## Oryza sativa Tubulin alpha-2 chain (TUBA)

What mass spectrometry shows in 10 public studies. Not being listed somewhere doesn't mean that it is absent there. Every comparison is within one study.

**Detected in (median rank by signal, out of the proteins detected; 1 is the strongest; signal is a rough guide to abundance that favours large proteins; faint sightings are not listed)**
shoot (Oryza sativa with Rhizoctonia solani)	rank 7 of 4300 (1 study)
shoot	rank 10 of 4300 (1 study)
seedling	rank 95 of 4200 (1 study)
leaf	rank 210 of 6800 (6 studies, 50 to 4000)
seed	rank 210 of 6000 (1 study)
anther	rank 320 of 1700 (1 study)
leaf (Oryza sativa with Schizotetranychus oryzae)	rank 220 of 510 (1 study)
cultured cells	rank 970 of 1900 (1 study)

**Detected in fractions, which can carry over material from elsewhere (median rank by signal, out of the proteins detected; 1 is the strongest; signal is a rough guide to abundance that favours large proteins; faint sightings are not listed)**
shoot, extracellular vesicles	rank 11 of 3900 (1 study)
shoot, extracellular vesicles (Oryza sativa with Rhizoctonia solani)	rank 14 of 3300 (1 study)

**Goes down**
Schizotetranychus oryzae infestation vs control, in leaves of greenhouse-grown Oryza sativa cv. Nipponbare plants: 2.4-fold (n=3)

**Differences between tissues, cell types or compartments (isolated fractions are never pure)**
seed vs leaf, in Oryza sativa: 1.5-fold lower (n=3)